NP_001239055.1, small ribosomal subunit protein eS8, Gallus gallus

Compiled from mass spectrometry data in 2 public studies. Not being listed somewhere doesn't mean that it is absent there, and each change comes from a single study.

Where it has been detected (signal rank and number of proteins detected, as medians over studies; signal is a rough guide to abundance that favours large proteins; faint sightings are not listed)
- DF-1 cells (Gallus gallus with Infectious bursal disease virus): #71 of 2900 (1 study)
- DF-1 cells: #88 of 2800 (1 study)
- upper beak epithelium: #79 of 1500 (1 study)
- egg tooth: #78 of 1400 (1 study)